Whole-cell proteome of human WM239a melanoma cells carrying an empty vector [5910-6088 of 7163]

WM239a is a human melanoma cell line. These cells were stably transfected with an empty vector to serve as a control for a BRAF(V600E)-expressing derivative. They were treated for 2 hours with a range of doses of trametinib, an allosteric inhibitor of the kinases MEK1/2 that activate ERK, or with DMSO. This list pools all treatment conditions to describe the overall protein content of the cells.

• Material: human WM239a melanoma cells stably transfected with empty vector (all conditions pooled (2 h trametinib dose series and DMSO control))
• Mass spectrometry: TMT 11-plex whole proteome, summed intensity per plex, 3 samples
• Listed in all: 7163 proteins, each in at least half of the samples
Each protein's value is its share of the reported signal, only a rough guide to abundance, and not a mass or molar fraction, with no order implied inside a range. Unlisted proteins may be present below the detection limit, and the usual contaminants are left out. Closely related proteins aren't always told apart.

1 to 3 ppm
{"Gene": "ACOX3", "Protein name": "Peroxisomal acyl-coenzyme A oxidase 3"}
{"Gene": "ADCY6", "Protein name": "Adenylate cyclase type 6"}
{"Gene": "AIRIM", "Protein name": "AFG2-interacting ribosome maturation factor"}
{"Gene": "ALS2", "Protein name": "Alsin"}
{"Gene": "ANKRD10", "Protein name": "Ankyrin repeat domain-containing protein 10"}
{"Gene": "AP5B1", "Protein name": "AP-5 complex subunit beta-1"}
{"Gene": "APC", "Protein name": "Adenomatous polyposis coli protein"}
{"Gene": "ATN1", "Protein name": "Atrophin-1"}
{"Gene": "ATP11B", "Protein name": "Phospholipid-transporting ATPase IF"}
{"Gene": "B4GAT1", "Protein name": "Beta-1,4-glucuronyltransferase 1"}
{"Gene": "BANP", "Protein name": "Protein BANP"}
{"Gene": "BCL9", "Protein name": "B-cell CLL/lymphoma 9 protein"}
{"Gene": "BICD1", "Protein name": "Protein bicaudal D homolog 1"}
{"Gene": "C17orf75", "Protein name": "Protein Njmu-R1"}
{"Gene": "C19orf47", "Protein name": "Uncharacterized protein C19orf47"}
{"Gene": "C1orf21", "Protein name": "Uncharacterized protein C1orf21"}
{"Gene": "C1orf50", "Protein name": "Uncharacterized protein C1orf50"}
{"Gene": "C2CD2L", "Protein name": "Phospholipid transfer protein C2CD2L"}
{"Gene": "C6orf47", "Protein name": "Uncharacterized protein C6orf47"}
{"Gene": "CALCOCO1", "Protein name": "Calcium-binding and coiled-coil domain-containing protein 1"}
{"Gene": "CAMLG", "Protein name": "Guided entry of tail-anchored proteins factor CAMLG"}
{"Gene": "CASP9", "Protein name": "Caspase-9"}
{"Gene": "CBR4", "Protein name": "3-oxoacyl-[acyl-carrier-protein] reductase"}
{"Gene": "CCDC127", "Protein name": "Coiled-coil domain-containing protein 127"}
{"Gene": "CDC20", "Protein name": "Cell division cycle protein 20 homolog"}
{"Gene": "CEP44", "Protein name": "Centrosomal protein of 44 kDa"}
{"Gene": "CERCAM", "Protein name": "Inactive glycosyltransferase 25 family member 3"}
{"Gene": "CHL1", "Protein name": "Neural cell adhesion molecule L1-like protein"}
{"Gene": "CHST11", "Protein name": "Carbohydrate sulfotransferase 11"}
{"Gene": "CIC", "Protein name": "Protein capicua homolog"}
{"Gene": "CIR1", "Protein name": "Corepressor interacting with RBPJ 1"}
{"Gene": "CKAP2L", "Protein name": "Cytoskeleton-associated protein 2-like"}
{"Gene": "COX18", "Protein name": "Cytochrome c oxidase assembly protein COX18, mitochondrial"}
{"Gene": "CTDSP1", "Protein name": "Carboxy-terminal domain RNA polymerase II polypeptide A small phosphatase 1"}
{"Gene": "CTH", "Protein name": "Cystathionine gamma-lyase"}
{"Gene": "CWF19L2", "Protein name": "CWF19-like protein 2"}
{"Gene": "CYP2J2", "Protein name": "Cytochrome P450 2J2"}
{"Gene": "CYTH2", "Protein name": "Cytohesin-2"}
{"Gene": "DGKZ", "Protein name": "Diacylglycerol kinase zeta"}
{"Gene": "DHX35", "Protein name": "Probable ATP-dependent RNA helicase DHX35"}
{"Gene": "DIRAS1", "Protein name": "GTP-binding protein Di-Ras1"}
{"Gene": "DMAC2", "Protein name": "Distal membrane-arm assembly complex protein 2"}
{"Gene": "DNAJB9", "Protein name": "DnaJ homolog subfamily B member 9"}
{"Gene": "DNAJC30", "Protein name": "DnaJ homolog subfamily C member 30, mitochondrial"}
{"Gene": "DTX2", "Protein name": "Probable E3 ubiquitin-protein ligase DTX2"}
{"Gene": "ECSIT", "Protein name": "Evolutionarily conserved signaling intermediate in Toll pathway, mitochondrial"}
{"Gene": "ELP4", "Protein name": "Elongator complex protein 4"}
{"Gene": "ENGASE", "Protein name": "Cytosolic endo-beta-N-acetylglucosaminidase"}
{"Gene": "ENOX1", "Protein name": "Ecto-NOX disulfide-thiol exchanger 1"}
{"Gene": "EXTL3", "Protein name": "Exostosin-like 3"}
{"Gene": "FBXL6", "Protein name": "F-box/LRR-repeat protein 6"}
{"Gene": "FBXO11", "Protein name": "F-box only protein 11"}
{"Gene": "FCRLA", "Protein name": "Fc receptor-like A"}
{"Gene": "FGGY", "Protein name": "FGGY carbohydrate kinase domain-containing protein"}
{"Gene": "FHIP2B", "Protein name": "FHF complex subunit HOOK-interacting protein 2B"}
{"Gene": "FHIT", "Protein name": "Bis(5'-adenosyl)-triphosphatase"}
{"Gene": "FLYWCH1", "Protein name": "FLYWCH-type zinc finger-containing protein 1"}
{"Gene": "GDPGP1", "Protein name": "GDP-D-glucose phosphorylase 1"}
{"Gene": "GLT8D1", "Protein name": "Glycosyltransferase 8 domain-containing protein 1"}
{"Gene": "GMEB1", "Protein name": "Glucocorticoid modulatory element-binding protein 1"}
{"Gene": "GOLT1B", "Protein name": "Vesicle transport protein GOT1B"}
{"Gene": "GPAT3", "Protein name": "Glycerol-3-phosphate acyltransferase 3"}
{"Gene": "GPATCH1", "Protein name": "G patch domain-containing protein 1"}
{"Gene": "GTPBP2", "Protein name": "GTP-binding protein 2"}
{"Gene": "HINT3", "Protein name": "Adenosine 5'-monophosphoramidase HINT3"}
{"Gene": "HMOX1", "Protein name": "Heme oxygenase 1"}
{"Gene": "HPS5", "Protein name": "BLOC-2 complex member HPS5"}
{"Gene": "HRAS", "Protein name": "GTPase HRas"}
{"Gene": "IFT20", "Protein name": "Intraflagellar transport protein 20 homolog"}
{"Gene": "IFT22", "Protein name": "Intraflagellar transport protein 22 homolog"}
{"Gene": "IFT74", "Protein name": "Intraflagellar transport protein 74 homolog"}
{"Gene": "INO80", "Protein name": "Chromatin-remodeling ATPase INO80"}
{"Gene": "ITPR1", "Protein name": "Inositol 1,4,5-trisphosphate-gated calcium channel ITPR1"}
{"Gene": "ITPRIPL2", "Protein name": "Inositol 1,4,5-trisphosphate receptor-interacting protein-like 2"}
{"Gene": "KANSL3", "Protein name": "KAT8 regulatory NSL complex subunit 3"}
{"Gene": "KIF13A", "Protein name": "Kinesin-like protein KIF13A"}
{"Gene": "KIF21A", "Protein name": "Kinesin-like protein KIF21A"}
{"Gene": "KIFAP3", "Protein name": "Kinesin-associated protein 3"}
{"Gene": "KIFC3", "Protein name": "Kinesin-like protein KIFC3"}
{"Gene": "KRIT1", "Protein name": "Krev interaction trapped protein 1"}
{"Gene": "LCMT2", "Protein name": "tRNA wybutosine-synthesizing protein 4"}
{"Gene": "LIN9", "Protein name": "Protein lin-9 homolog"}
{"Gene": "LPIN2", "Protein name": "Phosphatidate phosphatase LPIN2"}
{"Gene": "MAGEA10", "Protein name": "Melanoma-associated antigen 10"}
{"Gene": "MAGEC1", "Protein name": "Melanoma-associated antigen C1"}
{"Gene": "MARF1", "Protein name": "Meiosis regulator and mRNA stability factor 1"}
{"Gene": "MAU2", "Protein name": "MAU2 chromatid cohesion factor homolog"}
{"Gene": "MED30", "Protein name": "Mediator of RNA polymerase II transcription subunit 30"}
{"Gene": "MFSD4B", "Protein name": "Sodium-dependent glucose transporter 1"}
{"Gene": "MGRN1", "Protein name": "E3 ubiquitin-protein ligase MGRN1"}
{"Gene": "MLX", "Protein name": "Max-like protein X"}
{"Gene": "MLXIP", "Protein name": "MLX-interacting protein"}
{"Gene": "MMP24OS", "Protein name": "Protein MMP24OS"}
{"Gene": "MRFAP1", "Protein name": "MORF4 family-associated protein 1"}
{"Gene": "MTCL3", "Protein name": "Microtubule cross-linking factor 3"}
{"Gene": "MTG2", "Protein name": "Mitochondrial ribosome-associated GTPase 2"}
{"Gene": "MTMR14", "Protein name": "Phosphatidylinositol-3,5-bisphosphate 3-phosphatase MTMR14"}
{"Gene": "NAALAD2", "Protein name": "N-acetylated-alpha-linked acidic dipeptidase 2"}
{"Gene": "NABP2", "Protein name": "SOSS complex subunit B1"}
{"Gene": "NARF", "Protein name": "Nuclear prelamin A recognition factor"}
{"Gene": "NCALD", "Protein name": "Neurocalcin-delta"}
{"Gene": "NCOA4", "Protein name": "Nuclear receptor coactivator 4"}
{"Gene": "NCOA6", "Protein name": "Nuclear receptor coactivator 6"}
{"Gene": "NDOR1", "Protein name": "NADPH-dependent diflavin oxidoreductase 1"}
{"Gene": "NEGR1", "Protein name": "Neuronal growth regulator 1"}
{"Gene": "NKIRAS1", "Protein name": "NF-kappa-B inhibitor-interacting Ras-like protein 1"}
{"Gene": "NOTCH1", "Protein name": "Neurogenic locus notch homolog protein 1"}
{"Gene": "NTAN1", "Protein name": "Protein N-terminal asparagine amidohydrolase"}
{"Gene": "NUDT4B", "Protein name": "Diphosphoinositol polyphosphate phosphohydrolase NUDT4B"}
{"Gene": "PAM", "Protein name": "Peptidyl-glycine alpha-amidating monooxygenase"}
{"Gene": "PARG", "Protein name": "Poly(ADP-ribose) glycohydrolase"}
{"Gene": "PAXIP1", "Protein name": "PAX-interacting protein 1"}
{"Gene": "PCDHB2", "Protein name": "Protocadherin beta-2"}
{"Gene": "PCMTD1", "Protein name": "Protein-L-isoaspartate O-methyltransferase domain-containing protein 1"}
{"Gene": "PEX13", "Protein name": "Peroxisomal membrane protein PEX13"}
{"Gene": "PHF20L1", "Protein name": "PHD finger protein 20-like protein 1"}
{"Gene": "PHLDA3", "Protein name": "Pleckstrin homology-like domain family A member 3"}
{"Gene": "PI4K2B", "Protein name": "Phosphatidylinositol 4-kinase type 2-beta"}
{"Gene": "PLA2G15", "Protein name": "Lysosomal phospholipase A and acyltransferase"}
{"Gene": "PMM1", "Protein name": "Phosphomannomutase 1"}
{"Gene": "PPP1R3F", "Protein name": "Protein phosphatase 1 regulatory subunit 3F"}
{"Gene": "PROS1", "Protein name": "Vitamin K-dependent protein S"}
{"Gene": "PRUNE1", "Protein name": "Exopolyphosphatase PRUNE1"}
{"Gene": "QPCTL", "Protein name": "Glutaminyl-peptide cyclotransferase-like protein"}
{"Gene": "RAB28", "Protein name": "Ras-related protein Rab-28"}
{"Gene": "RAB31", "Protein name": "Ras-related protein Rab-31"}
{"Gene": "RABL2B/RABL2A", "Protein name": "Rab-like protein 2B"}
{"Gene": "RANBP6", "Protein name": "Ran-binding protein 6"}
{"Gene": "RAVER2", "Protein name": "Ribonucleoprotein PTB-binding 2"}
{"Gene": "RBMS3", "Protein name": "RNA-binding motif, single-stranded-interacting protein 3"}
{"Gene": "RCHY1", "Protein name": "RING finger and CHY zinc finger domain-containing protein 1"}
{"Gene": "RGS1", "Protein name": "Regulator of G-protein signaling 1"}
{"Gene": "RMND5B", "Protein name": "E3 ubiquitin-protein transferase RMND5B"}
{"Gene": "RNF39", "Protein name": "RING finger protein 39"}
{"Gene": "RTL8C/RTL8A/RTL8B", "Protein name": "Retrotransposon Gag-like protein 8C"}
{"Gene": "S100A2", "Protein name": "Protein S100-A2"}
{"Gene": "SARAF", "Protein name": "Store-operated calcium entry-associated regulatory factor"}
{"Gene": "SARM1", "Protein name": "NAD(+) hydrolase SARM1"}
{"Gene": "SDC4", "Protein name": "Syndecan-4"}
{"Gene": "SETMAR", "Protein name": "Histone-lysine N-methyltransferase SETMAR"}
{"Gene": "SGO2", "Protein name": "Shugoshin 2"}
{"Gene": "SHARPIN", "Protein name": "Sharpin"}
{"Gene": "SIKE1", "Protein name": "Suppressor of IKBKE 1"}
{"Gene": "SIRT3", "Protein name": "NAD-dependent protein deacetylase sirtuin-3, mitochondrial"}
{"Gene": "SLC12A6", "Protein name": "Solute carrier family 12 member 6"}
{"Gene": "SLC9A1", "Protein name": "Sodium/hydrogen exchanger 1"}
{"Gene": "SNX7", "Protein name": "Sorting nexin-7"}
{"Gene": "SOWAHC", "Protein name": "Ankyrin repeat domain-containing protein SOWAHC"}
{"Gene": "SRR", "Protein name": "Serine racemase"}
{"Gene": "ST7", "Protein name": "Suppressor of tumorigenicity 7 protein"}
{"Gene": "SURF2", "Protein name": "Surfeit locus protein 2"}
{"Gene": "TCEAL9", "Protein name": "Transcription elongation factor A protein-like 9"}
{"Gene": "TDP2", "Protein name": "Tyrosyl-DNA phosphodiesterase 2"}
{"Gene": "TEFM", "Protein name": "Transcription elongation factor, mitochondrial"}
{"Gene": "TEX30", "Protein name": "Testis-expressed protein 30"}
{"Gene": "TIAM1", "Protein name": "Rho guanine nucleotide exchange factor TIAM1"}
{"Gene": "TIPIN", "Protein name": "TIMELESS-interacting protein"}
{"Gene": "TMCO3", "Protein name": "Transmembrane and coiled-coil domain-containing protein 3"}
{"Gene": "TMEM161A", "Protein name": "Transmembrane protein 161A"}
{"Gene": "TMEM167B", "Protein name": "Protein kish-B"}
{"Gene": "TMEM17", "Protein name": "Transmembrane protein 17"}
{"Gene": "TMEM65", "Protein name": "Transmembrane protein 65"}
{"Gene": "TMEM87B", "Protein name": "Transmembrane protein 87B"}
{"Gene": "TRAF1", "Protein name": "TNF receptor-associated factor 1"}
{"Gene": "TRAF3IP2", "Protein name": "E3 ubiquitin ligase TRAF3IP2"}
{"Gene": "TTC13", "Protein name": "Tetratricopeptide repeat protein 13"}
{"Gene": "UBAC1", "Protein name": "Ubiquitin-associated domain-containing protein 1"}
{"Gene": "UBIAD1", "Protein name": "UbiA prenyltransferase domain-containing protein 1"}
{"Gene": "UBXN8", "Protein name": "UBX domain-containing protein 8"}
{"Gene": "UIMC1", "Protein name": "BRCA1-A complex subunit RAP80"}
{"Gene": "UMAD1", "Protein name": "UBAP1-MVB12-associated (UMA)-domain containing protein 1"}
{"Gene": "USP53", "Protein name": "Ubiquitin carboxyl-terminal hydrolase 53"}
{"Gene": "VLDLR", "Protein name": "Very low-density lipoprotein receptor"}
{"Gene": "WDR20", "Protein name": "WD repeat-containing protein 20"}
{"Gene": "ZMAT3", "Protein name": "Zinc finger matrin-type protein 3"}
{"Gene": "ZMIZ2", "Protein name": "Zinc finger MIZ domain-containing protein 2"}
{"Gene": "ZMYM2", "Protein name": "Zinc finger MYM-type protein 2"}
{"Gene": "ZNF503", "Protein name": "Zinc finger protein 503"}
{"Gene": "ZNF574", "Protein name": "Zinc finger protein 574"}